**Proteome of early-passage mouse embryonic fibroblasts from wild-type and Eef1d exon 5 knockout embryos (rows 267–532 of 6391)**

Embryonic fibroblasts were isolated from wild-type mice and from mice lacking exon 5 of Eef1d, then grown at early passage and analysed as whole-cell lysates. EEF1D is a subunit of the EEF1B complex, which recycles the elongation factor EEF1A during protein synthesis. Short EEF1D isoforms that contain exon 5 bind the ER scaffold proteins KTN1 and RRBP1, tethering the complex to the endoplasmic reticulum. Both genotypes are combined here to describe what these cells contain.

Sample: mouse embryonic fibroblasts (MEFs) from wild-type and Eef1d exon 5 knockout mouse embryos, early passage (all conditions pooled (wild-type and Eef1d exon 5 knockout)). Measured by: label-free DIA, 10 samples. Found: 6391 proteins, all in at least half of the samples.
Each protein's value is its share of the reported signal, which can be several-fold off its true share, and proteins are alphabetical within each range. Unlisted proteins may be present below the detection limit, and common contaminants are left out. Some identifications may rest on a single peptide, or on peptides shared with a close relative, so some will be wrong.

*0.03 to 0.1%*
  Aars1 Alanine--tRNA ligase, cytoplasmic
  Abce1 ATP-binding cassette sub-family E member 1
  Acly ATP-citrate synthase
  Acot7 Cytosolic acyl coenzyme A thioester hydrolase
  Acp1 Low molecular weight phosphotyrosine protein phosphatase
  Adgre5 Adhesion G protein-coupled receptor E5
  Adss2 Adenylosuccinate synthetase isozyme 2
  Ahcy Adenosylhomocysteinase
  Ahsa1 Activator of 90 kDa heat shock protein ATPase homolog 1
  Aimp1 Aminoacyl tRNA synthase complex-interacting multifunctional protein 1
  Ak1 Adenylate kinase isoenzyme 1
  Ak2 Adenylate kinase 2, mitochondrial
  Akr1a1 Aldo-keto reductase family 1 member A1
  Aldh18a1 Delta-1-pyrroline-5-carboxylate synthase
  Aldh1a3 Retinaldehyde dehydrogenase 3
  Alyref THO complex subunit 4
  Ap2b1 AP-2 complex subunit beta
  Aprt Adenine phosphoribosyltransferase
  Arcn1 Coatomer subunit delta
  Arf4 ADP-ribosylation factor 4
  Arf6 ADP-ribosylation factor 6
  Arl1 ADP-ribosylation factor-like protein 1
  Arpc1b Actin-related protein 2/3 complex subunit 1B
  Arpc2 Actin-related protein 2/3 complex subunit 2
  Arpc5 Actin-related protein 2/3 complex subunit 5
  Asph Aspartyl/asparaginyl beta-hydroxylase
  Atic Bifunctional purine biosynthesis protein ATIC
  Atp1a1 Sodium/potassium-transporting ATPase subunit alpha-1
  Atp5mf ATP synthase F(0) complex subunit f, mitochondrial
  Atp5pd ATP synthase peripheral stalk subunit d, mitochondrial
  Banf1 Barrier-to-autointegration factor
  Bcat1 Branched-chain-amino-acid aminotransferase, cytosolic
  Bub3 Mitotic checkpoint protein BUB3
  C3 Complement C3
  Cad Multifunctional protein CAD
  Cand1 Cullin-associated NEDD8-dissociated protein 1
  Cap1 Adenylyl cyclase-associated protein 1
  Capg Macrophage-capping protein
  Capn2 Calpain-2 catalytic subunit
  Capns1 Calpain small subunit 1
  Caprin1 Caprin-1
  Capzb F-actin-capping protein subunit beta
  Cars1 Cysteine--tRNA ligase, cytoplasmic
  Cast Calpastatin
  Cct6a T-complex protein 1 subunit zeta
  Cdc37 Hsp90 co-chaperone Cdc37
  Cdc42 Cell division control protein 42 homolog
  Cdk1 Cyclin-dependent kinase 1
  Ckb Creatine kinase B-type
  Clic4 Chloride intracellular channel protein 4
  Clta Clathrin light chain A
  Cmpk1 UMP-CMP kinase
  Col12a1 Collagen alpha-1(XII) chain
  Col1a2 Collagen alpha-2(I) chain
  Col5a1 Collagen alpha-1(V) chain
  Copa Coatomer subunit alpha
  Copb1 Coatomer subunit beta
  Copb2 Coatomer subunit beta'
  Copg1 Coatomer subunit gamma-1
  Copz1 Coatomer subunit zeta-1
  Cox4i1 Cytochrome c oxidase subunit 4 isoform 1, mitochondrial
  Cox5b Cytochrome c oxidase subunit 5B, mitochondrial
  Cse1l Exportin-2
  Csrp1 Cysteine and glycine-rich protein 1
  Ctps1 CTP synthase 1
  Ctsd Cathepsin D
  Cyth3 Cytohesin-3
  Dbi Acyl-CoA-binding protein
  Ddah1 N(G),N(G)-dimethylarginine dimethylaminohydrolase 1
  Ddb1 DNA damage-binding protein 1
  Ddx1 ATP-dependent RNA helicase DDX1
  Ddx21 Nucleolar RNA helicase 2
  Dhx15 ATP-dependent RNA helicase DHX15
  Dhx9 ATP-dependent RNA helicase A
  Dpm3 Dolichol-phosphate mannosyltransferase subunit 3
  Dpysl3 Dihydropyrimidinase-related protein 3
  Dync1h1 Cytoplasmic dynein 1 heavy chain 1
  Eif3b Eukaryotic translation initiation factor 3 subunit B
  Eif3c Eukaryotic translation initiation factor 3 subunit C
  Eif3e Eukaryotic translation initiation factor 3 subunit E
  Eif3h Eukaryotic translation initiation factor 3 subunit H
  Eif3k Eukaryotic translation initiation factor 3 subunit K
  Eif3l Eukaryotic translation initiation factor 3 subunit L
  Eif4b Eukaryotic translation initiation factor 4B
  Eif4g1 Eukaryotic translation initiation factor 4 gamma 1
  Elavl1 ELAV-like protein 1
  Erp29 Endoplasmic reticulum resident protein 29
  Etf1 Eukaryotic peptide chain release factor subunit 1
  Fasn Fatty acid synthase
  Fbln2 Fibulin-2
  Fdps Farnesyl pyrophosphate synthase
  Fez2 Fasciculation and elongation protein zeta-2
  Fhl1 Four and a half LIM domains protein 1
  Fkbp10 Peptidyl-prolyl cis-trans isomerase FKBP10
  Fkbp2 Peptidyl-prolyl cis-trans isomerase FKBP2
  Fkbp3 Peptidyl-prolyl cis-trans isomerase FKBP3
  Fkbp9 Peptidyl-prolyl cis-trans isomerase FKBP9
  Ftl1 Ferritin light chain 1
  Galk1 Galactokinase
  Ganab Neutral alpha-glucosidase AB
  Gars1 Glycine--tRNA ligase
  Gatad2b Transcriptional repressor p66-beta
  Gdi1 Rab GDP dissociation inhibitor alpha
  Glipr2 Golgi-associated plant pathogenesis-related protein 1
  Glrx3 Glutaredoxin-3
  Glud1 Glutamate dehydrogenase 1, mitochondrial
  Gmps GMP synthase [glutamine-hydrolyzing]
  Got2 Aspartate aminotransferase, mitochondrial
  Grhpr Glyoxylate reductase/hydroxypyruvate reductase
  H6pd GDH/6PGL endoplasmic bifunctional protein
  Hars1 Histidine--tRNA ligase, cytoplasmic
  Hdgf Hepatoma-derived growth factor
  Hdlbp Vigilin
  Hm13 Signal peptide peptidase
  Hmga2 High mobility group protein HMGI-C
  Hmgb2 High mobility group protein B2
  Hmgcs1 Hydroxymethylglutaryl-CoA synthase, cytoplasmic
  Hnrnpa0 Heterogeneous nuclear ribonucleoprotein A0
  Hnrnpdl Heterogeneous nuclear ribonucleoprotein D-like
  Hnrnpu Heterogeneous nuclear ribonucleoprotein U
  Hprt1 Hypoxanthine-guanine phosphoribosyltransferase
  Hsd17b12 Very-long-chain 3-oxoacyl-CoA reductase
  Hspb1 Heat shock protein beta-1
  Hyou1 Hypoxia up-regulated protein 1
  Iars1 Isoleucine--tRNA ligase, cytoplasmic
  Idh2 Isocitrate dehydrogenase [NADP], mitochondrial
  Idh3a Isocitrate dehydrogenase [NAD] subunit alpha, mitochondrial
  Igf2 Insulin-like growth factor 2
  Il4r Interleukin-4 receptor subunit alpha
  Impa1 Inositol monophosphatase 1
  Impdh2 Inosine-5'-monophosphate dehydrogenase 2
  Inppl1 Phosphatidylinositol 3,4,5-trisphosphate 5-phosphatase 2
  Ipo5 Importin-5
  Ipo7 Importin-7
  Iqgap1 Ras GTPase-activating-like protein IQGAP1
  Kars1 Lysine--tRNA ligase
  Khsrp Far upstream element-binding protein 2
  Lamp1 Lysosome-associated membrane glycoprotein 1
  Larp1 La-related protein 1
  Lasp1 LIM and SH3 domain protein 1
  Lgals3 Galectin-3
  Lman1 Protein ERGIC-53
  Lonp1 Lon protease homolog, mitochondrial
  Lrp1 Prolow-density lipoprotein receptor-related protein 1
  Lrrc32 Transforming growth factor beta activator LRRC32
  Marcks Myristoylated alanine-rich C-kinase substrate
  Mat2a S-adenosylmethionine synthase isoform type-2
  Mcts1 Malignant T-cell-amplified sequence 1
  Mif Macrophage migration inhibitory factor
  Mmp14 Matrix metalloproteinase-14
  Mtap S-methyl-5'-thioadenosine phosphorylase
  Mybbp1a Myb-binding protein 1A
  Myh10 Myosin-10
  Myo1c Unconventional myosin-Ic
  Nap1l1 Nucleosome assembly protein 1-like 1
  NARS1
  Ncstn Nicastrin
  Ndufa4 Cytochrome c oxidase subunit NDUFA4
  Nedd8 Ubiquitin-like protein NEDD8
  Nolc1 Nucleolar and coiled-body phosphoprotein 1
  Nono Non-POU domain-containing octamer-binding protein
  Nop58 Nucleolar protein 58
  Npc2 NPC intracellular cholesterol transporter 2
  Nsun2 RNA cytosine C(5)-methyltransferase NSUN2
  Nup155 Nuclear pore complex protein Nup155
  Ola1 Obg-like ATPase 1
  Ostc Oligosaccharyltransferase complex subunit OSTC
  Otub1 Ubiquitin thioesterase OTUB1
  Oxct1 Succinyl-CoA:3-ketoacid coenzyme A transferase 1, mitochondrial
  P4ha1 Prolyl 4-hydroxylase subunit alpha-1
  Pa2g4 Proliferation-associated protein 2G4
  Paics Bifunctional phosphoribosylaminoimidazole carboxylase/phosphoribosylaminoimidazole succinocarboxamide synthetase
  Palld Palladin
  Pck2 Phosphoenolpyruvate carboxykinase [GTP], mitochondrial
  Pcna Proliferating cell nuclear antigen
  Pdap1 28 kDa heat- and acid-stable phosphoprotein
  Pgd 6-phosphogluconate dehydrogenase, decarboxylating
  Pgrmc1 Membrane-associated progesterone receptor component 1
  Phb
  Phb2 Prohibitin-2
  Plod3 Multifunctional procollagen lysine hydroxylase and glycosyltransferase LH3
  Pls3 Plastin-3
  Pmm2 Phosphomannomutase 2
  Pnp Purine nucleoside phosphorylase
  Ppa1 Inorganic pyrophosphatase
  Ppic Peptidyl-prolyl cis-trans isomerase C
  Ppid Peptidyl-prolyl cis-trans isomerase D
  Ppp1ca Serine/threonine-protein phosphatase PP1-alpha catalytic subunit
  Prdx5 Peroxiredoxin-5, mitochondrial
  Prep Prolyl endopeptidase
  Prkar1a cAMP-dependent protein kinase type I-alpha regulatory subunit
  Psma5 Proteasome subunit alpha type-5
  Psma7 Proteasome subunit alpha type-7
  Psmb5 Proteasome subunit beta type-5
  Psmc2 26S proteasome regulatory subunit 7
  Psmc4 26S proteasome regulatory subunit 6B
  Psmd14 26S proteasome non-ATPase regulatory subunit 14
  Psmd4 26S proteasome non-ATPase regulatory subunit 4
  Psmd7 26S proteasome non-ATPase regulatory subunit 7
  Psme1 Proteasome activator complex subunit 1
  Ptges3 Prostaglandin E synthase 3
  Qars1 Glutamine--tRNA ligase
  Rab14 Ras-related protein Rab-14
  Rab18 Ras-related protein Rab-18
  Rab35 Ras-related protein Rab-35
  Rad23b UV excision repair protein RAD23 homolog B
  Ranbp1 Ran-specific GTPase-activating protein
  Rangap1 Ran GTPase-activating protein 1
  Rars1 Arginine--tRNA ligase, cytoplasmic
  Rpl18a Large ribosomal subunit protein eL20
  Rpl26 Large ribosomal subunit protein uL24
  Rpl31 Large ribosomal subunit protein eL31
  Rpl37a Large ribosomal subunit protein eL43
  Rpn1 Dolichyl-diphosphooligosaccharide--protein glycosyltransferase subunit 1
  Rpn2 Dolichyl-diphosphooligosaccharide--protein glycosyltransferase subunit 2
  Rps20 Small ribosomal subunit protein uS10
  Rps5 Small ribosomal subunit protein uS7
  Rps7 Small ribosomal subunit protein eS7
  Rrbp1 Ribosome-binding protein 1
  Rtcb RNA-splicing ligase RtcB homolog
  Ruvbl2 RuvB-like 2
  Sars1 Serine--tRNA ligase, cytoplasmic
  Sdf2l1 Stromal cell-derived factor 2-like protein 1
  Sec31a Protein transport protein Sec31A
  Sec61a1 Protein transport protein Sec61 subunit alpha isoform 1
  Sec63 Translocation protein SEC63 homolog
  Septin11 Septin-11
  Serbp1 SERPINE1 mRNA-binding protein 1
  Serpinb6 Serpin B6
  Sf3b1 Splicing factor 3B subunit 1
  Sfpq Splicing factor, proline- and glutamine-rich
  Slc25a4 ADP/ATP translocase 1
  Snd1 Staphylococcal nuclease domain-containing protein 1
  Snrpd2 Small nuclear ribonucleoprotein Sm D2
  Snu13 NHP2-like protein 1
  Sod1 Superoxide dismutase [Cu-Zn]
  Sptan1 Spectrin alpha chain, non-erythrocytic 1
  Sri Sorcin
  Srsf1 Serine/arginine-rich splicing factor 1
  Srsf7 Serine/arginine-rich splicing factor 7
  Ssr4 Translocon-associated protein subunit delta
  Stmn1 Stathmin
  Stt3a Dolichyl-diphosphooligosaccharide--protein glycosyltransferase subunit STT3A
  Sub1 Activated RNA polymerase II transcriptional coactivator p15
  Taldo1 Transaldolase
  Tardbp TAR DNA-binding protein 43
  Tax1bp3 Tax1-binding protein 3
  Thy1 Thy-1 membrane glycoprotein
  Tkt Transketolase
  Tmed10 Transmembrane emp24 domain-containing protein 10
  Tmpo
  Tpt1 Translationally-controlled tumor protein
  Trim28 Transcription intermediary factor 1-beta
  Tubb2b Tubulin beta-2B chain
  Tubb6 Tubulin beta-6 chain
  Uba1 Ubiquitin-like modifier-activating enzyme 1
  Ube2n Ubiquitin-conjugating enzyme E2 N
  Ufm1 Ubiquitin-fold modifier 1
  Usp14 Ubiquitin carboxyl-terminal hydrolase 14
  Vapa Vesicle-associated membrane protein-associated protein A
  Vat1 Synaptic vesicle membrane protein VAT-1 homolog
  Vps26a Vacuolar protein sorting-associated protein 26A
  Vps35 Vacuolar protein sorting-associated protein 35
  Ywhah 14-3-3 protein eta
  Ywhaq 14-3-3 protein theta
  Zyx Zyxin